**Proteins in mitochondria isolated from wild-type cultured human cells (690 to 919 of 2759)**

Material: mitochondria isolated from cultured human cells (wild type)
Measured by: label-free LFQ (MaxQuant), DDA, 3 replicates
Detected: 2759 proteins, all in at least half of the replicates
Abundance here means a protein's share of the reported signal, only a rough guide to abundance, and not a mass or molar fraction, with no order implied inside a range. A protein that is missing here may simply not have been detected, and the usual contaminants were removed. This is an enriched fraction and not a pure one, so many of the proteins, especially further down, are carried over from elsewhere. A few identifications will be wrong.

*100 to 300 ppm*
ABCB10 (ATP-binding cassette sub-family B member 10, mitochondrial); ABCB7 (Iron-sulfur clusters transporter ABCB7, mitochondrial); ACIN1 (Apoptotic chromatin condensation inducer in the nucleus); ACOT13 (Acyl-coenzyme A thioesterase 13); ACTN1 (Alpha-actinin-1); ACTR1A (Alpha-centractin); ACTR3 (Actin-related protein 3); ADD1 (Alpha-adducin); AFDN (Afadin); ANXA11 (Annexin A11); AP2A2 (AP-2 complex subunit alpha-2); AP2M1 (AP-2 complex subunit mu); API5 (Apoptosis inhibitor 5); APOO (MICOS complex subunit MIC26); ARG2 (Arginase-2, mitochondrial); ATP5MF (ATP synthase F(0) complex subunit f, mitochondrial); ATP5MJ (ATP synthase F(0) complex subunit j, mitochondrial); ATP6V1A (V-type proton ATPase catalytic subunit A); ATPAF1 (ATP synthase mitochondrial F1 complex assembly factor 1); BAZ1B (Tyrosine-protein kinase BAZ1B); BCKDHA (2-oxoisovalerate dehydrogenase subunit alpha, mitochondrial); CACYBP (Calcyclin-binding protein); CAND1 (Cullin-associated NEDD8-dissociated protein 1); CASK (Peripheral plasma membrane protein CASK); CAT (Catalase); CBX5 (Chromobox protein homolog 5).
CCDC51 (Mitochondrial potassium channel); CD59 (CD59 glycoprotein); CD81 (CD81 antigen); CD9 (CD9 antigen); CISD2 (CDGSH iron-sulfur domain-containing protein 2); CKAP5 (Cytoskeleton-associated protein 5); CLPTM1L (Lipid scramblase CLPTM1L); COA7 (Cytochrome c oxidase assembly factor 7); COLGALT1 (Procollagen galactosyltransferase 1); COMT (Catechol O-methyltransferase); COQ8A (Atypical kinase COQ8A, mitochondrial); COX6A1 (Cytochrome c oxidase subunit 6A1, mitochondrial); COX7A2 (Cytochrome c oxidase subunit 7A2, mitochondrial); CREG1 (Protein CREG1); CSE1L (Exportin-2); CYB5A (Cytochrome b5); DAZAP1 (DAZ-associated protein 1); DBN1 (Drebrin); DDRGK1 (DDRGK domain-containing protein 1); DNAJB11 (DnaJ homolog subfamily B member 11); DNAJC11 (DnaJ homolog subfamily C member 11); DNM1L (Dynamin-1-like protein); DYNC1I2 (Cytoplasmic dynein 1 intermediate chain 2); DYNC1LI1 (Cytoplasmic dynein 1 light intermediate chain 1); ECSIT (Evolutionarily conserved signaling intermediate in Toll pathway, mitochondrial); ERH (Enhancer of rudimentary homolog).
ERP44 (Endoplasmic reticulum resident protein 44); ETF1 (Eukaryotic peptide chain release factor subunit 1); FAHD1 (Oxaloacetate tautomerase FAHD1, mitochondrial); FAM136A (Protein FAM136A); FAM3C (Protein FAM3C); FASTKD2 (FAST kinase domain-containing protein 2, mitochondrial); FASTKD5 (FAST kinase domain-containing protein 5, mitochondrial); FKBP3 (Peptidyl-prolyl cis-trans isomerase FKBP3); FKBP4 (Peptidyl-prolyl cis-trans isomerase FKBP4); FKBP8 (Peptidyl-prolyl cis-trans isomerase FKBP8); FMC1/LUC7L2 (Protein FMC1 homolog); GALNT2 (Polypeptide N-acetylgalactosaminyltransferase 2); GCSH (Glycine cleavage system H protein, mitochondrial); GHITM (Growth hormone-inducible transmembrane protein); GLB1 (Beta-galactosidase); GNB2 (Guanine nucleotide-binding protein G(I)/G(S)/G(T) subunit beta-2); GOLM1 (Golgi membrane protein 1); GPT2 (Alanine aminotransferase 2); H1-10 (Histone H1.10); H1-2 (Histone H1.2); HAGH (Hydroxyacylglutathione hydrolase, mitochondrial); HEXA (Beta-hexosaminidase subunit alpha); HIBADH (3-hydroxyisobutyrate dehydrogenase, mitochondrial); HINT2 (Adenosine 5'-monophosphoramidase HINT2); HLA-C (HLA class I histocompatibility antigen, C alpha chain); HM13 (Signal peptide peptidase).
HMGB3 (High mobility group protein B3); HNRNPUL2 (Heterogeneous nuclear ribonucleoprotein U-like protein 2); HSDL2 (Hydroxysteroid dehydrogenase-like protein 2); IARS1 (Isoleucine--tRNA ligase, cytoplasmic); IGF2BP3 (Insulin-like growth factor 2 mRNA-binding protein 3); IKBIP (Inhibitor of nuclear factor kappa-B kinase-interacting protein); IQGAP2 (Ras GTPase-activating-like protein IQGAP2); ITPR3 (Inositol 1,4,5-trisphosphate-gated calcium channel ITPR3); KARS1 (Lysine--tRNA ligase); KIF14 (Kinesin-like protein KIF14); KRAS (GTPase KRas); KRT18 (Keratin, type I cytoskeletal 18); KRT19 (Keratin, type I cytoskeletal 19); LAMTOR1 (Ragulator complex protein LAMTOR1); LARS2 (Leucine--tRNA ligase, mitochondrial); LGMN (Legumain); LIG3 (DNA ligase 3); MACROH2A2 (Core histone macro-H2A.2); MAN2B1 (Lysosomal alpha-mannosidase); MAP1B (Microtubule-associated protein 1B); MAPRE1 (Microtubule-associated protein RP/EB family member 1); MARS1 (Methionine--tRNA ligase, cytoplasmic); MCM3 (DNA replication licensing factor MCM3); MIPEP (Mitochondrial intermediate peptidase); MLEC (Malectin); MRPL1 (Large ribosomal subunit protein uL1m).
MRPL15 (Large ribosomal subunit protein uL15m); MRPL16 (Large ribosomal subunit protein uL16m); MRPL17 (Large ribosomal subunit protein bL17m); MRPL19 (Large ribosomal subunit protein bL19m); MRPL24 (Large ribosomal subunit protein uL24m); MRPL28 (Large ribosomal subunit protein bL28m); MRPL3 (Large ribosomal subunit protein uL3m); MRPL4 (Large ribosomal subunit protein uL4m); MRPL42 (Large ribosomal subunit protein mL42); MRPL43 (Large ribosomal subunit protein mL43); MRPL44 (Large ribosomal subunit protein mL44); MRPL58 (Large ribosomal subunit protein mL62); MRPS14 (Small ribosomal subunit protein uS14m); MRPS16 (Small ribosomal subunit protein bS16m); MRPS2 (Small ribosomal subunit protein uS2m); MRPS28 (Small ribosomal subunit protein bS1m); MSH6 (DNA mismatch repair protein Msh6); MYO19 (Unconventional myosin-XIX); NACA (Nascent polypeptide-associated complex subunit alpha); NADK2 (NAD kinase 2, mitochondrial); NAMPT (Nicotinamide phosphoribosyltransferase); NAP1L1 (Nucleosome assembly protein 1-like 1); NDUFB6 (NADH dehydrogenase [ubiquinone] 1 beta subcomplex subunit 6); NDUFC2 (NADH dehydrogenase [ubiquinone] 1 subunit C2); NDUFV2 (NADH dehydrogenase [ubiquinone] flavoprotein 2, mitochondrial); NIPSNAP2 (Protein NipSnap homolog 2).
NOP58 (Nucleolar protein 58); NPC2 (NPC intracellular cholesterol transporter 2); NSDHL (Sterol-4-alpha-carboxylate 3-dehydrogenase, decarboxylating); NT5DC2 (5'-nucleotidase domain-containing protein 2); NTPCR (Cancer-related nucleoside-triphosphatase); NUDC (Nuclear migration protein nudC); NUP155 (Nuclear pore complex protein Nup155); NUP214 (Nuclear pore complex protein Nup214); OCLN (Occludin); P3H1 (Prolyl 3-hydroxylase 1); P4HA1 (Prolyl 4-hydroxylase subunit alpha-1); PC (Pyruvate carboxylase, mitochondrial); PCMT1 (Protein-L-isoaspartate(D-aspartate) O-methyltransferase); PCNA (Proliferating cell nuclear antigen); PDCD6IP (Programmed cell death 6-interacting protein); PDHX (Pyruvate dehydrogenase protein X component, mitochondrial); PDLIM1 (PDZ and LIM domain protein 1); PDS5A (Sister chromatid cohesion protein PDS5 homolog A); PEBP1 (Phosphatidylethanolamine-binding protein 1); PGAM1 (Phosphoglycerate mutase 1); PKN2 (Serine/threonine-protein kinase N2); PLD3 (5'-3' exonuclease PLD3); PLXNB2 (Plexin-B2); PRDX6 (Peroxiredoxin-6); PRPF19 (Pre-mRNA-processing factor 19); PTGES2 (Prostaglandin E synthase 2).
PTK7 (Inactive tyrosine-protein kinase 7); PTRH2 (Peptidyl-tRNA hydrolase 2, mitochondrial); PUS1 (Pseudouridylate synthase 1 homolog); RAB1B/RAB1C (Ras-related protein Rab-1B); RAB21 (Ras-related protein Rab-21); RAB35 (Ras-related protein Rab-35); RAD50 (DNA repair protein RAD50); RALA (Ras-related protein Ral-A); RANBP1 (Ran-specific GTPase-activating protein); RBM4/RBM4B (RNA-binding protein 4); RER1 (Protein RER1); RMDN3 (Regulator of microtubule dynamics protein 3); RPL13A/RPL13AP3 (Large ribosomal subunit protein uL13); RPL21 (Large ribosomal subunit protein eL21); RPL22 (Large ribosomal subunit protein eL22); RPL30 (Large ribosomal subunit protein eL30); RPL35 (Large ribosomal subunit protein uL29); RPL36 (Large ribosomal subunit protein eL36); RPS10 (Small ribosomal subunit protein eS10); RPS13 (Small ribosomal subunit protein uS15); RPS14 (Small ribosomal subunit protein uS11); RPS17 (Small ribosomal subunit protein eS17); RPS19 (Small ribosomal subunit protein eS19); RPS25 (Small ribosomal subunit protein eS25); RPS5 (Small ribosomal subunit protein uS7); RPS8 (Small ribosomal subunit protein eS8).
RPS9 (Small ribosomal subunit protein uS4); RSL1D1 (Ribosomal L1 domain-containing protein 1); RTN3 (Reticulon-3); SCAMP3 (Secretory carrier-associated membrane protein 3); SEC22B (Vesicle-trafficking protein SEC22b); SEPTIN2 (Septin-2); SET/SETSIP (Protein SET); SF3A3 (Splicing factor 3A subunit 3); SF3B3 (Splicing factor 3B subunit 3); SLC2A1 (Solute carrier family 2, facilitated glucose transporter member 1); SMARCA4 (SWI/SNF-related matrix-associated actin-dependent regulator of chromatin subfamily A member 4); SMARCC2 (SWI/SNF complex subunit SMARCC2); SNAP23 (Synaptosomal-associated protein 23); SNRNP70 (U1 small nuclear ribonucleoprotein 70 kDa); SRPRB (Signal recognition particle receptor subunit beta); SRSF1 (Serine/arginine-rich splicing factor 1); SRSF10/SRSF12 (Serine/arginine-rich splicing factor 10); SSR4 (Translocon-associated protein subunit delta); SUCLG2 (Succinate--CoA ligase [GDP-forming] subunit beta, mitochondrial); SUMO1/SUMO1P1 (Small ubiquitin-related modifier 1); SUPT16H (FACT complex subunit SPT16); SURF4 (Surfeit locus protein 4); TARDBP (TAR DNA-binding protein 43); TCERG1 (Transcription elongation regulator 1); THOC2 (THO complex subunit 2); TIMMDC1 (Complex I assembly factor TIMMDC1, mitochondrial).
TJP1 (Tight junction protein 1); TM9SF2 (Transmembrane 9 superfamily member 2); TMED9 (Transmembrane emp24 domain-containing protein 9); TOP2B (DNA topoisomerase 2-beta); TOR1AIP1 (Torsin-1A-interacting protein 1); TXN (Thioredoxin); TXN2 (Thioredoxin, mitochondrial); TXNDC12 (Thioredoxin domain-containing protein 12); TXNRD2 (Thioredoxin reductase 2, mitochondrial); UBE2I (SUMO-conjugating enzyme UBC9); UBE2L3/UBE2L5 (Ubiquitin-conjugating enzyme E2 L3); UFL1 (E3 UFM1-protein ligase 1); UHRF1 (E3 ubiquitin-protein ligase UHRF1); VAPB (Vesicle-associated membrane protein-associated protein B/C); VCL (Vinculin); VPS35 (Vacuolar protein sorting-associated protein 35); VRK1 (Serine/threonine-protein kinase VRK1); VWA8 (von Willebrand factor A domain-containing protein 8); YARS1 (Tyrosine--tRNA ligase, cytoplasmic); YWHAB (14-3-3 protein beta/alpha); ZMPSTE24 (CAAX prenyl protease 1 homolog); ZNF326 (DBIRD complex subunit ZNF326).